Hex3Cer 18:1;O2/26:1

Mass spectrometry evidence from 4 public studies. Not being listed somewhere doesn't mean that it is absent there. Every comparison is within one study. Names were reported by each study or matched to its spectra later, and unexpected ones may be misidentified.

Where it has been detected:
- Angus cells (Canis lupus familiaris) — 1 study
- Tyler1 cells (Canis lupus familiaris) — 1 study
- melanoma xenograft tumor (Homo sapiens with Mus musculus) — 1 study
- feces (Homo sapiens) — 1 study
- MIA PaCa-2 cells (Homo sapiens) — 1 study
- blood plasma (Mus musculus) — 1 study